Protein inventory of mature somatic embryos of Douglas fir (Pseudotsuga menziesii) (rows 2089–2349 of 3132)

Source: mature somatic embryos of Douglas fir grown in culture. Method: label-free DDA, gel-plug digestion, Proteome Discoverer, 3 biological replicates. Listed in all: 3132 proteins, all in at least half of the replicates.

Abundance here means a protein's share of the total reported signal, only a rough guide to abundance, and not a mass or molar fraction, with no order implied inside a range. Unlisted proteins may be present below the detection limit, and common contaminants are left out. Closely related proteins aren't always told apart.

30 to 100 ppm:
NAD(P)-binding Rossmann-fold superfamily protein isoform 1 (PSME_00000020-RA); protein RRP45A (PSME_00000128-RA); elongation factor G-2, mitochondrial (PSME_00000506-RA); elongation factor G-2, mitochondrial (PSME_00000508-RA); putative transcription elongation factor SPT5 homolog 1 (PSME_00000529-RA); uroporphyrinogen decarboxylase (PSME_00000783-RA); alcohol dehydrogenase 1-like (PSME_00001074-RA); 40S ribosomal protein S15a-like isoform X2 (PSME_00001260-RA); thioredoxin-like protein AAED1, chloroplastic isoform X1 (PSME_00001370-RA); ADP-glucose phosphorylase (PSME_00001542-RA); chloroplast stem-loop binding protein of 41 kDa b, chloroplastic isoform X2 (PSME_00001882-RA); alanine aminotransferase 2 (PSME_00001931-RA); 26S protease regulatory subunit 7 (PSME_00001948-RA); Polymerase/histidinol phosphatase-like (PSME_00002052-RA); enolase 1-like (PSME_00002297-RA); transcription elongation factor A protein 1-like (PSME_00002373-RA); PSME_00002424-RA; 4-hydroxy-tetrahydrodipicolinate synthase, chloroplastic-like (PSME_00002590-RA); symplekin (PSME_00002894-RA); ATP-dependent zinc metalloprotease FTSH 2 (PSME_00003738-RA); L-gulonolactone oxidase (PSME_00003745-RA).
Maf protein-like protein (PSME_00003809-RA); ER membrane protein complex subunit 1 (PSME_00003888-RA); ABC transporter F family member 3 (PSME_00003973-RA); UDP-D-xylose:L-fucose alpha-1,3-D-xylosyltransferase 2-like (PSME_00004064-RA); ferredoxin-dependent glutamate synthase, chloroplastic isoform X1 (PSME_00004228-RA); uninformative (PSME_00004314-RA); UDP-N-acetylglucosamine diphosphorylase 1 (PSME_00004443-RA); probable acyl-activating enzyme 18, peroxisomal isoform X1 (PSME_00004917-RA); beta-glucosidase 24-like (PSME_00004982-RA); hexokinase-2-like (PSME_00005124-RA); phosphoenolpyruvate carboxykinase (PSME_00005174-RA); probable inactive purple acid phosphatase 2 (PSME_00005297-RA); leucine-rich repeat extensin-like protein 5 (PSME_00005462-RA); probable galactinol--sucrose galactosyltransferase 2 (PSME_00005581-RA); probable phospholipid hydroperoxide glutathione peroxidase (PSME_00005643-RA); 14-3-3-like protein GF14 iota isoform X2 (PSME_00005676-RA); probable prolyl 4-hydroxylase 6 (PSME_00005898-RA); caleosin isoform X1 (PSME_00005983-RA); pectinesterase QRT1 (PSME_00006227-RA); deoxyhypusine synthase, putative (PSME_00006287-RA); PSME_00006330-RA.
dnaJ homolog subfamily C member 16-like isoform X2 (PSME_00006546-RA); 3-ketoacyl-CoA thiolase 2, peroxisomal (PSME_00006654-RA); translation elongation factor G, putative (PSME_00006930-RA); 14-3-3-like protein GF14 iota (PSME_00007175-RA); actin (PSME_00007485-RA); ADP-glucose pyrophosphorylase family protein (PSME_00007503-RA); GDSL esterase/lipase At4g01130-like (PSME_00007510-RA); ER membrane protein complex subunit 7 homolog isoform X2 (PSME_00007659-RA); heat-shock protein, putative (PSME_00008032-RA); protein WEAK CHLOROPLAST MOVEMENT UNDER BLUE LIGHT 1 (PSME_00008131-RA); protein phosphatase 2A catalytic subunit (PSME_00008961-RA); farnesylcysteine lyase (PSME_00009195-RA); endoplasmic reticulum-Golgi intermediate compartment protein 3 (PSME_00009207-RA); aldehyde dehydrogenase family 3 member F1 (PSME_00009243-RA); elongation factor 1-alpha (PSME_00009380-RA); pathogenesis-related protein PR-4 (PSME_00009548-RA); dynamin-related protein 3A (PSME_00009567-RA); probable trans-2-enoyl-CoA reductase, mitochondrial (PSME_00009680-RA); replication factor C subunit 2 (PSME_00009817-RA); antifungal protein ginkbilobin-2-like (PSME_00010042-RA); tropinone reductase homolog (PSME_00010081-RA).
tetraketide alpha-pyrone reductase 2-like (PSME_00010223-RA); phosphoenolpyruvate carboxykinase (PSME_00010306-RA); Carbonic anhydrase 2, CA2 isoform 1 (PSME_00010418-RA); glutathione S-transferase, amino-terminal domain protein (PSME_00010498-RA); zinc-binding alcohol dehydrogenase domain-containing protein 2 (PSME_00010583-RA); phosducin-like protein 3 isoform X1 (PSME_00010799-RA); vesicle-associated membrane protein 711 (PSME_00010837-RA); acetolactate synthase 3, chloroplastic (PSME_00011131-RA); alpha-L-fucosidase 2 (PSME_00011146-RA); probable pyridoxal biosynthesis protein PDX1 (PSME_00011509-RA); outer envelope protein 64, mitochondrial (PSME_00011738-RA); cation diffusion facilitator family transporter (PSME_00011762-RA); YTH domain-containing family protein 2 (PSME_00011787-RA); 2-oxoglutarate dehydrogenase, mitochondrial-like (PSME_00013096-RA); SEC12-like protein 2 (PSME_00013478-RA); chalcone synthase 1 (PSME_00013760-RA); neutral alpha-glucosidase C isoform X2 (PSME_00014172-RA); topless-related protein 1 isoform X1 (PSME_00014297-RA); cell division cycle protein 48 homolog (PSME_00014544-RA); probable mannitol dehydrogenase isoform X2 (PSME_00015334-RA); acid phosphatase survival protein SurE (PSME_00015567-RA).
probable inactive receptor kinase At5g58300 (PSME_00015624-RA); vacuolar protein sorting-associated protein 4B-like (PSME_00015638-RA); ENOYL-ACP REDUCTASE 1 family protein (PSME_00015890-RA); eukaryotic translation initiation factor 4G (PSME_00015903-RA); ABC transporter F family member 1-like (PSME_00015981-RA); thaumatin-like protein (PSME_00016087-RA); alpha-mannosidase 2x (PSME_00016340-RA); NADH dehydrogenase (PSME_00016967-RA); dynamin-related protein 3A (PSME_00017177-RA); ATP-sulfurylase 3, chloroplastic (PSME_00017326-RA); ureidoglycolate hydrolase, putative (PSME_00017396-RA); germin-like protein subfamily 2 member 1 (PSME_00017404-RA); branchpoint-bridging protein-like (PSME_00017506-RA); splicing factor U2af large subunit A isoform X3 (PSME_00017572-RA); probable methyltransferase PMT14 (PSME_00017674-RA); Phosphoglycerate mutase family protein (PSME_00018037-RA); pyruvate dehydrogenase (acetyl-transferring) kinase, mitochondrial (PSME_00018188-RA); ATP-dependent Clp protease proteolytic subunit 2, mitochondrial-like (PSME_00018691-RA); protochlorophyllide reductase (PSME_00018788-RA); acid phosphatase 1-like (PSME_00019197-RA); GMP synthase (PSME_00019243-RA).
ribonucleoside-diphosphate reductase large subunit isoform X2 (PSME_00019285-RA); vacuolar protein sorting-associated protein VTA1 homolog (PSME_00019374-RA); uridine kinase-like protein 1, chloroplastic (PSME_00020288-RA); fasciclin-like arabinogalactan protein 4 (PSME_00020574-RA); protein TONNEAU 1a (PSME_00020645-RA); cysteine proteinase RD21a-like (PSME_00021084-RA); uninformative (PSME_00021338-RA); glycerophosphodiester phosphodiesterase GDPD6-like (PSME_00022438-RA); beta-hexosaminidase 2 (PSME_00022629-RA); indole-3-glycerol phosphate synthase, chloroplastic (PSME_00022814-RA); superkiller viralicidic activity 2-like 2 (PSME_00022970-RA); 17.6 kDa class I heat shock protein-like (PSME_00023200-RA); V-type proton ATPase subunit E (PSME_00023262-RA); protein STRICTOSIDINE SYNTHASE-LIKE 6 (PSME_00023406-RA); PSME_00023538-RA; acetyl-CoA carboxylase 1-like (PSME_00023803-RA); sucrose synthase 2 (PSME_00023872-RA); stem-specific protein TSJT1-like (PSME_00023908-RA); proline-rich receptor-like protein kinase PERK15 (PSME_00024393-RA); glyceraldehyde-3-phosphate dehydrogenase GAPCP2, chloroplastic-like (PSME_00024918-RA); phosphoribosylamine--glycine ligase (PSME_00025034-RA).
LOW QUALITY PROTEIN: CLPTM1-like membrane protein cnrB (PSME_00025310-RA); TBC1 domain family member 13-like (PSME_00025493-RA); prostaglandin E synthase 2 (PSME_00026856-RA); bifunctional monothiol glutaredoxin-S16, chloroplastic (PSME_00026888-RA); ubiquitin-conjugating enzyme E2 36-like (PSME_00026925-RA); glucan endo-1,3-beta-glucosidase 3 isoform X2 (PSME_00027043-RA); stem-specific protein TSJT1-like (PSME_00027493-RA); 3-dehydroquinate synthase, chloroplastic-like (PSME_00027808-RA); elongation factor P-like (PSME_00027907-RA); NADH dehydrogenase (PSME_00028045-RA); probable xyloglucan endotransglucosylase/hydrolase protein B (PSME_00028627-RA); probable methyltransferase PMT26 (PSME_00028770-RA); double-stranded RNA-binding protein 1 (PSME_00028997-RA); COBRA-like protein 7 (PSME_00031742-RA); probable prolyl 4-hydroxylase 6 (PSME_00032134-RA); rab proteins geranylgeranyltransferase component A 2 isoform X1 (PSME_00032160-RA); aldose 1-epimerase (PSME_00032898-RA); uridine kinase-like protein 1, chloroplastic (PSME_00033844-RA); Transmembrane nine 7 isoform 1 (PSME_00033866-RA); U3 small nucleolar RNA-interacting protein 2-like (PSME_00034555-RA); AP-4 complex subunit mu, partial (PSME_00034743-RA).
protein phosphatase methylesterase 1 isoform X2 (PSME_00034752-RA); probable protein kinase At2g41970 (PSME_00034982-RA); probable protein kinase At2g41970 (PSME_00034983-RA); ubiquitin-like modifier-activating enzyme 5 isoform X1 (PSME_00035440-RA); vacuolar protein sorting-associated protein 27 isoform X1 (PSME_00035623-RA); sucrose nonfermenting 4-like protein isoform X2 (PSME_00035642-RA); glycine-rich cell wall structural protein-like (PSME_00035901-RA); dnaJ homolog subfamily B member 13-like (PSME_00036347-RA); PSME_00037453-RA; VHS domain-containing protein At3g16270 isoform X1 (PSME_00037495-RA); Tetratricopeptide repeat protein 1 (PSME_00037712-RA); ER membrane protein complex subunit 8/9 homolog (PSME_00038464-RA); beta-ureidopropionase (PSME_00038868-RA); 1-aminocyclopropane-1-carboxylate oxidase 3 (PSME_00039022-RA); ALG-2 interacting protein X (PSME_00039587-RA); peroxisomal membrane protein 11D-like (PSME_00040213-RA); polyadenylation and cleavage factor homolog 4 isoform X3 (PSME_00040454-RA); thioredoxin domain-containing protein 9 homolog (PSME_00040504-RA); CAMP-regulated phosphoprotein 19-related protein isoform 1 (PSME_00040927-RA); glyoxylate/succinic semialdehyde reductase 2, chloroplastic (PSME_00041350-RA); LIM domain-containing protein WLIM2b isoform X1 (PSME_00041868-RA).
Uncharacterized protein isoform 1 (PSME_00042139-RA); ras-related protein RABH1e-like (PSME_00042189-RA); 40S ribosomal protein S6-like isoform X2 (PSME_00042215-RA); isoflavone reductase-like protein (PSME_00043024-RA); not_annotated (PSME_00043118-RA); not_annotated (PSME_00043767-RA); geranylgeranyl transferase type-2 subunit alpha (PSME_00043821-RA); 11-beta-hydroxysteroid dehydrogenase-like 5 (PSME_00044236-RA); Uncharacterized protein isoform 1 (PSME_00044482-RA); extensin-2 isoform X1 (PSME_00044840-RA); DEAD-box ATP-dependent RNA helicase 24-like (PSME_00046222-RA); protein HOTHEAD-like isoform X3 (PSME_00046308-RA); urease (PSME_00046769-RA); methylcrotonoyl-CoA carboxylase beta chain, mitochondrial (PSME_00047486-RA); isopentenyl diphosphate isomerase (PSME_00047891-RA); non-specific lipid-transfer protein-like (PSME_00048225-RA); E3 ubiquitin ligase (PSME_00048886-RA); prolyl endopeptidase-like (PSME_00049020-RA); probable methyltransferase PMT3 (PSME_00049036-RA); Os08g0473800, partial (PSME_00049240-RA); desumoylating isopeptidase 1 (PSME_00049307-RA).
ROP interactive partner 5 isoform 2 (PSME_00049394-RA); AP-4 complex subunit epsilon isoform X1 (PSME_00049627-RA); mitogen-activated protein kinase homolog NTF6 (PSME_00050097-RA); Uncharacterized oxidoreductase (PSME_00050230-RA); Peptidyl-prolyl cis-trans isomerase Pin1 (PSME_00050277-RA); 60S acidic ribosomal protein P2A-like (PSME_00050387-RA); profilin-2 (PSME_00050777-RA); UDP-glucosyl transferase 73C3 (PSME_00051095-RA); LOW QUALITY PROTEIN: U5 small nuclear ribonucleoprotein 200 kDa helicase-like (PSME_00051380-RA); coatomer subunit alpha-1 (PSME_00051512-RA); 6,7-dimethyl-8-ribityllumazine synthase, chloroplastic (PSME_00052049-RA); DNA-binding family protein (PSME_00053272-RA); Nitroreductase family protein isoform 1 (PSME_00053391-RA); major allergen Pru ar 1 (PSME_00053481-RA); dehydrin COR47-like (PSME_00054257-RA); delta(24)-sterol reductase (PSME_00055611-RA); SWI/SNF complex component SNF12 homolog (PSME_00055851-RA); splicing factor 3B subunit 1 (PSME_00056337-RA); trafficking protein particle complex subunit 12 (PSME_00056852-RA).

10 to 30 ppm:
aldo-keto reductase family 4 member C9 (PSME_00000148-RA); PSME_00000323-RA; L-ascorbate oxidase homolog isoform X1 (PSME_00000925-RA); alcohol dehydrogenase 1 (PSME_00001073-RA); prosaposin-like isoform X1 (PSME_00001643-RA); probable dolichyl-diphosphooligosaccharide--protein glycosyltransferase subunit 3B (PSME_00003885-RA); ABC transporter F family member 3 (PSME_00003972-RA); probable phospholipid hydroperoxide glutathione peroxidase (PSME_00005642-RA); subtilisin-like protease SBT5.3 (PSME_00007758-RA); endoglucanase 6 (PSME_00008851-RA); rab family GTPase (PSME_00009105-RA); patellin-3-like isoform X1 (PSME_00010813-RA); dentin sialophosphoprotein-like (PSME_00011412-RA); protein ENHANCED DOWNY MILDEW 2 (PSME_00012360-RA); ethanolamine-phosphate cytidylyltransferase (PSME_00012560-RA); translation initiation factor IF-2, chloroplastic-like (PSME_00013307-RA); pto-interacting protein 1 (PSME_00013780-RA); L-ascorbate oxidase homolog (PSME_00013997-RA); ATP synthase CF1 alpha subunit (chloroplast) (chloroplast) (PSME_00014088-RA); IAA-amino acid hydrolase ILR1-like 6 (PSME_00016123-RA); nascent polypeptide-associated complex subunit alpha-like protein 1 (PSME_00016651-RA); not_annotated (PSME_00016678-RA).
LOW QUALITY PROTEIN: probable alkaline/neutral invertase D (PSME_00019531-RA); BSD domain-containing protein, putative isoform 1 (PSME_00019645-RA); vesicle-associated protein 4-1 (PSME_00019862-RA); E3 ubiquitin-protein ligase UPL4 (PSME_00021195-RA); pectinesterase 31 (PSME_00022123-RA); protein arginine N-methyltransferase PRMT10 (PSME_00024357-RA); histone H3.3 (PSME_00024557-RA); purple acid phosphatase superfamily protein (PSME_00025257-RA); dipeptidyl-peptidase 5-like (PSME_00025376-RA); probable prolyl 4-hydroxylase 3 (PSME_00031388-RA); 12-oxophytodienoate reductase 2-like isoform X2 (PSME_00032225-RA); mitochondrial import inner membrane translocase subunit TIM44-2 (PSME_00032288-RA); phosphoglycolate phosphatase 1B, chloroplastic-like (PSME_00032483-RA); Elongation factor Ts (PSME_00032632-RA); tetrahydrocannabinolic acid synthase-like (PSME_00033063-RA); peroxidase 4-like (PSME_00033380-RA); L-type lectin-domain containing receptor kinase IV.4-like (PSME_00033524-RA); NECAP-like protein CG9132 (PSME_00034021-RA); mannose-6-phosphate isomerase 1-like (PSME_00035247-RA); UDP-glycosyltransferase 72B1-like (PSME_00036265-RA); Uncharacterized protein isoform 1 (PSME_00040673-RA); 2-alkenal reductase (NADP(+)-dependent)-like (PSME_00042587-RA).
probable polyamine oxidase 5 (PSME_00043255-RA); not_annotated (PSME_00044461-RA); probable serine/threonine-protein kinase mps1 (PSME_00048048-RA); histone deacetylase 19 (PSME_00048616-RA); homogentisate 1,2-dioxygenase (PSME_00051263-RA); trehalose phosphate synthase (PSME_00051561-RA); IAA-amino acid hydrolase ILR1-like 6 (PSME_00051936-RA); leucine-rich repeat extensin-like protein 4 (PSME_00055770-RA); ribosomal L1 domain-containing protein 1 isoform X2 (PSME_00057094-RA).